Title: Oryza sativa LOC_Os03g21540, non-specific serine/threonine protein kinase [Q10LW0]

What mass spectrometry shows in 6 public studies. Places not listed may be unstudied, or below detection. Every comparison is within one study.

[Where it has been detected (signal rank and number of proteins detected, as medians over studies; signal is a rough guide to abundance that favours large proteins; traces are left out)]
* leaf [no. 980 of 2900 (3 studies, 900 to 2400)]
* leaf (Oryza sativa with Magnaporthe oryzae) [no. 970 of 2300 (1 study)]
* shoot [no. 1700 of 4300 (1 study)]
* shoot (Oryza sativa with Rhizoctonia solani) [no. 1700 of 4300 (1 study)]
* seedling [no. 2500 of 4200 (1 study)]

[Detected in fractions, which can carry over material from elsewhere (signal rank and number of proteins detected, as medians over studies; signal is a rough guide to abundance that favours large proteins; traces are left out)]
* leaf, plasma membrane [no. 270 of 2000 (1 study)]
* shoot, extracellular vesicles [no. 540 of 3900 (1 study)]
* shoot, extracellular vesicles (Oryza sativa with Rhizoctonia solani) [no. 630 of 3300 (1 study)]